## Proteins in an extracellular vesicle-enriched fraction from post-mortem human dorsolateral prefrontal cortex of control subjects (1 to 275 of 825)

Grey matter from the dorsolateral prefrontal cortex (approximately Brodmann area 9) was dissected at autopsy from people with no psychiatric or neurological diagnosis, and tissue from five subjects was pooled into each replicate. The tissue was homogenized without detergent, and extracellular vesicles were enriched by acetone precipitation: the vesicles stay in the hydrophobic supernatant while most soluble proteins are pelleted. Because the starting material is a whole-tissue homogenate, the fraction is expected to carry abundant cellular proteins as well as vesicle cargo.

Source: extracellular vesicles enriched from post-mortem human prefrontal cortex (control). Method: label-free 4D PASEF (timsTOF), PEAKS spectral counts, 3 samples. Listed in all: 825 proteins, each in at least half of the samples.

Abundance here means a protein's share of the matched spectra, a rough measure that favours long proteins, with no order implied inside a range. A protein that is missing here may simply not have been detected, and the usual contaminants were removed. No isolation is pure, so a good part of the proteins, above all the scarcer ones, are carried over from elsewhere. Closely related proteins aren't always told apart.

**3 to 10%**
Dihydropyrimidinase-related protein 2 (DPYSL2); Myelin basic protein (MBP).

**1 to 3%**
Actin, cytoplasmic 1 (ACTB); Microtubule-associated protein 1B (MAP1B); Microtubule-associated protein 2 (MAP2); Microtubule-associated protein (MAPT); Synapsin-1 (SYN1); Tubulin alpha-1A chain (TUBA1A); Tubulin alpha-1B chain (TUBA1B); Tubulin alpha-1C chain (TUBA1C); Tubulin alpha-4A chain (TUBA4A); Tubulin beta chain (TUBB); Tubulin beta-2A chain (TUBB2A); Tubulin beta-3 chain (TUBB3); Tubulin beta-4A chain (TUBB4A); Tubulin beta-4B chain (TUBB4B); Tubulin beta-6 chain (TUBB6).

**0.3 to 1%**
Actin, alpha skeletal muscle (ACTA1); Actin, cytoplasmic 2 (ACTG1); S-adenosylhomocysteine hydrolase-like protein 1 (AHCYL1); Ankyrin-2 (ANK2); Creatine kinase B-type (CKB); Dematin (DMTN); Dihydropyrimidinase-related protein 3 (DPYSL3); Band 4.1-like protein 3 (EPB41L3); Glial fibrillary acidic protein (GFAP); Heat shock cognate 71 kDa protein (HSPA8); Alpha-internexin (INA); V-SNARE coiled-coil homology domain-containing protein (L7N2F9); Microtubule-associated protein 1A (MAP1A); Microtubule-associated protein (MAP4); Microtubule-associated protein 6 (MAP6); Neural cell adhesion molecule 1 (NCAM1); Neurofilament light polypeptide (NEFL); Neurofilament medium polypeptide (NEFM); Neurogranin (NRGN); ProSAAS (PCSK1N); Reticulon-4 (RTN4).
Amino acid transporter (SLC1A2); Synaptosomal-associated protein 25 (SNAP25); Clathrin coat assembly protein AP180 (SNAP91); Alpha-synuclein (SNCA); Spectrin alpha chain, non-erythrocytic 1 (SPTAN1); Synapsin-2 (SYN2); Synaptopodin (SYNPO); Tubulin polymerization-promoting protein (TPPP); Tubulin alpha chain (TUBA8); Vesicle-associated membrane protein 2 (VAMP2); Neurosecretory protein VGF (VGF).

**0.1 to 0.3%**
Proline-rich transmembrane protein 2 (A0A0G2JLL6); Sodium/potassium-transporting ATPase subunit alpha (A0A2R8YEY8); AP2-associated protein kinase 1 (AAK1); Beta-actin-like protein 2 (ACTBL2); Alpha-adducin (ADD1); Beta-adducin (ADD2); Gamma-adducin (ADD3); Adipogenesis regulatory factor (ADIRF); Neuroblast differentiation-associated protein AHNAK (AHNAK); A-kinase anchor protein 12 (AKAP12); Albumin (ALB); Fructose-bisphosphate aldolase A (ALDOA); Fructose-bisphosphate aldolase C (ALDOC); Amphiphysin (AMPH); Aquaporin-4 (AQP4); cAMP-regulated phosphoprotein 19 (ARPP19); Sodium/potassium-transporting ATPase subunit alpha-1 (ATP1A1); Sodium/potassium-transporting ATPase subunit alpha (ATP1A3); Plasma membrane calcium-transporting ATPase 2 (ATP2B2); Plasma membrane calcium-transporting ATPase 4 (ATP2B4); ATP synthase F(1) complex subunit alpha, mitochondrial (ATP5F1A); ATP synthase F(1) complex subunit beta, mitochondrial (ATP5F1B); V-type proton ATPase subunit B, brain isoform (ATP6V1B2); V-type proton ATPase subunit G 2 (ATP6V1G2); Phospholipid-transporting ATPase IA (ATP8A1).
BAR/IMD domain-containing adapter protein 2 (BAIAP2); Brain acid soluble protein 1 (BASP1); Breast carcinoma-amplified sequence 1 (BCAS1); Myc box-dependent-interacting protein 1 (BIN1); Protein bassoon (BSN); Calmodulin-1 (CALM1); Calmodulin-2 (CALM2); Calmodulin-3 (CALM3); Calpain small subunit 1 (CAPNS1); Caprin-1 (CAPRIN1); Cholecystokinin (CCK); CD99 antigen-like protein 2 (CD99L2); Cofilin-1 (CFL1); Secretogranin-1 (CHGB); 2',3'-cyclic-nucleotide 3'-phosphodiesterase (CNP); Cytochrome c oxidase subunit 7C, mitochondrial (COX7C); Cytochrome c oxidase subunit 8A, mitochondrial (COX8A); Dihydropyrimidinase-related protein 1 (CRMP1); CREB-regulated transcription coactivator 1 (CRTC1); Ketimine reductase mu-crystallin (CRYM); Catenin delta-2 (CTNND2); Src substrate cortactin (CTTN); Drebrin (DBN1); DnaJ homolog subfamily C member 5 (DNAJC5); Auxilin (DNAJC6).
Dihydropyrimidinase-related protein 4 (DPYSL4); Elongation factor 1-alpha 1 (EEF1A1); Elongation factor 1-alpha 2 (EEF1A2); Alpha-enolase (ENO1); Gamma-enolase (ENO2); Alpha-endosulfine (ENSA); Band 4.1-like protein 1 (EPB41L1); Band 4.1-like protein 2 (EPB41L2); Epsin-1 (EPN1); Neuromodulin (GAP43); Glyceraldehyde-3-phosphate dehydrogenase (GAPDH); Gap junction alpha-1 protein (GJA1); Guanine nucleotide-binding protein subunit gamma (GNG2); Histone H1.2 (H1-2); Histone H1.4 (H1-4); Hemoglobin subunit delta (HBD); Potassium/sodium hyperpolarization-activated cyclic nucleotide-gated channel 1 (HCN1); Hepatic and glial cell adhesion molecule (HEPACAM); Heat shock protein beta-1 (HSPB1); 60 kDa heat shock protein, mitochondrial (HSPD1); Myristoylated alanine-rich C-kinase substrate (MARCKS); Malate dehydrogenase, cytoplasmic (MDH1); Malate dehydrogenase, mitochondrial (MDH2); Protein NDRG2 (NDRG2); Pro-neuropeptide Y (NPY).
Oxidation resistance protein 1 (OXR1); Protein kinase C and casein kinase substrate in neurons protein 1 (PACSIN1); Paralemmin-1 (PALM); Phosphatidylethanolamine-binding protein 1 (PEBP1); Phosphatidylinositol-binding clathrin assembly protein (PICALM); Pyruvate kinase PKM (PKM); Myelin proteolipid protein (PLP1); POTE ankyrin domain family member E (POTEE); POTE ankyrin domain family member F (POTEF); Peptidyl-prolyl cis-trans isomerase A (PPIA); Protein phosphatase 3 catalytic subunit alpha (PPP3CA); Proline-rich transmembrane protein 2 (PRRT2); Reticulon-1 (RTN1); Reticulon-3 (RTN3); Protein S100-A9 (S100A9); Secretory carrier-associated membrane protein 1 (SCAMP1); Secretogranin-2 (SCG2); Syndecan binding protein (Syntenin) isoform CRA_a (SDCBP); Tyrosine-protein phosphatase non-receptor type substrate 1 (SIRPA); Neutral amino acid transporter A (SLC1A4); Transporter (SLC6A1); Sodium-dependent neutral amino acid transporter SLC6A17 (SLC6A17); Beta-synuclein (SNCB); Gamma-synuclein (SNCG); Spectrin beta chain, non-erythrocytic 1 (SPTBN1).
Stathmin (STMN1); Syntaxin-binding protein 1 (STXBP1); Synaptogyrin-3 (SYNGR3); Synaptojanin-1 (SYNJ1); Thymosin beta-10 (TMSB10); Thymosin beta-4 (TMSB4X); Tenascin-R (TNR); Triosephosphate isomerase (TPI1); Tubulin polymerization-promoting protein family member 3 (TPPP3); TSC22 domain family protein 1 (TSC22D1); Ubiquitin-like modifier-activating enzyme 1 (UBA1); Ubiquitin-associated protein 2-like (UBAP2L); Ubiquitin carboxyl-terminal hydrolase isozyme L1 (UCHL1); Vesicle-associated membrane protein 3 (VAMP3); Vimentin (VIM); WW domain-binding protein 2 (WBP2); 14-3-3 protein beta/alpha (YWHAB); 14-3-3 protein epsilon (YWHAE); 14-3-3 protein gamma (YWHAG); 14-3-3 protein zeta/delta (YWHAZ).

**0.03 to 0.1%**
Actin-binding LIM protein 1 (ABLIM1); Pituitary adenylate cyclase-activating polypeptide (ADCYAP1); Arf-GAP domain and FG repeat-containing protein 1 (AGFG1); A-kinase anchor protein 13 (AKAP13); Sodium/potassium-transporting ATPase subunit alpha (ATP1A2); Plasma membrane calcium-transporting ATPase 1 (ATP2B1); ATP synthase peripheral stalk subunit d, mitochondrial (ATP5PD); ATP synthase peripheral stalk subunit F6, mitochondrial (ATP5PF); V-type proton ATPase catalytic subunit A (ATP6V1A); V-type proton ATPase subunit E 1 (ATP6V1E1); Bcl-2-like protein 13 (BCL2L13); CDC42 small effector protein 2 (CDC42SE2); Cofilin-2 (CFL2); Coiled-coil-helix-coiled-coil-helix domain-containing protein 2 (CHCHD2); Clathrin heavy chain 1 (CLTC); Calponin-3 (CNN3); Cytochrome c oxidase subunit 5B, mitochondrial (COX5B); Cytochrome c oxidase subunit 6A1, mitochondrial (COX6A1); Cysteine-rich protein 2 (CRIP2); Catenin beta-1 (CTNNB1); Cathepsin B (CTSB); Cytochrome c (CYCS); Dynactin subunit 2 (DCTN2); N(G),N(G)-dimethylarginine dimethylaminohydrolase 1 (DDAH1); Dynamin-1 (DNM1); Dystrobrevin alpha (DTNA); Endothelial differentiation-related factor 1 (EDF1); Protein FAM241B (FAM241B); Rab GDP dissociation inhibitor alpha (GDI1); Guanine nucleotide-binding protein G(o) subunit alpha (GNAO1).
Guanine nucleotide-binding protein G(I)/G(S)/G(O) subunit gamma-3 (GNG3); Aspartate aminotransferase, cytoplasmic (GOT1); Aspartate aminotransferase, mitochondrial (GOT2); Glucose-6-phosphate isomerase (GPI); Histone H4 (H4C1); Heterogeneous nuclear ribonucleoproteins A2/B1 (HNRNPA2B1); Heterogeneous nuclear ribonucleoprotein D-like (HNRNPDL); Heat shock protein HSP 90-alpha (HSP90AA1); Heat shock protein HSP 90-beta (HSP90AB1); Heat shock 70 kDa protein 1A (HSPA1A); Heat shock 70 kDa protein 1B (HSPA1B); Heat shock 70 kDa protein 6 (HSPA6); 10 kDa heat shock protein, mitochondrial (HSPE1); Jupiter microtubule associated homolog 1 (JPT1); Keratin, type II cytoskeletal 8 (KRT8); L-lactate dehydrogenase A chain (LDHA); L-lactate dehydrogenase B chain (LDHB); Galectin-related protein (LGALSL); MAP6 domain-containing protein 1 (MAP6D1); Matrin-3 (MATR3); Macrophage migration inhibitory factor (MIF); ATP synthase F(0) complex subunit 8 (MT-ATP8); Protein LYRIC (MTDH); Protein MTSS 2 (MTSS2); Myosin regulatory light chain 12A (MYL12A); Myosin regulatory light chain 12B (MYL12B); Nucleosome assembly protein 1-like 4 (NAP1L4); NADH dehydrogenase [ubiquinone] iron-sulfur protein 4, mitochondrial (NDUFS4); Nebulette (NEBL); Neurofilament heavy polypeptide (NEFH).
Vesicle-fusing ATPase (NSF); Phosphoglycerate mutase 1 (PGAM1); Phosphoglycerate kinase 1 (PGK1); Plectin (PLEC); Perilipin-3 (PLIN3); Protein phosphatase 1 regulatory subunit 1B (PPP1R1B); Serine/threonine-protein phosphatase 2B catalytic subunit beta isoform (PPP3CB); Peroxiredoxin-1 (PRDX1); Peroxiredoxin-2 (PRDX2); Thioredoxin-dependent peroxide reductase, mitochondrial (PRDX3); Peroxiredoxin-5, mitochondrial (PRDX5); Proline-rich transmembrane protein 3 (PRRT3); KH domain-containing RNA-binding protein QKI (QKI); Ras-related protein Rab-3A (RAB3A); Secretory carrier-associated membrane protein 3 (SCAMP3); Neuroendocrine protein 7B2 (SCG5); Septin 11 isoform CRA_b (SEPTIN11); Septin 6 isoform CRA_b (SEPTIN6); Septin-7 (SEPTIN7); Septin-8 (SEPTIN8); Septin-9 (SEPTIN9); SH3-containing GRB2-like protein 3-interacting protein 1 (SGIP1); Protein shisa-4 (SHISA4); ADP/ATP translocase 1 (SLC25A4); ADP/ATP translocase 2 (SLC25A5); ADP/ATP translocase 3 (SLC25A6); Spectrin beta chain, non-erythrocytic 2 (SPTBN2); SLIT-ROBO Rho GTPase-activating protein 3 (SRGAP3); Hsc70-interacting protein (ST13); Stress-induced-phosphoprotein 1 (STIP1).
Syntaxin-1B (STX1B); Synaptogyrin-1 (SYNGR1); Synaptophysin (SYP); Transgelin-3 (TAGLN3); T-complex protein 1 subunit alpha (TCP1); Protein TFG (TFG); Toll-interacting protein (TOLLIP); Tumor protein D52 (TPD52); Ubiquilin-1 (UBQLN1); Ubiquilin-2 (UBQLN2); Ubiquilin-4 (UBQLN4); Vesicle-associated membrane protein 1 (VAMP1); Versican core protein (VCAN); Actin-binding protein WASF1 (WASF1); 14-3-3 protein eta (YWHAH); 14-3-3 protein theta (YWHAQ).

The list is led by myelin basic protein, tubulins and microtubule-associated proteins such as MAP2, MAPT and MAP1B, with synaptic proteins including synapsin-1, VAMP2 and alpha-synuclein also well represented, a profile much like bulk brain tissue.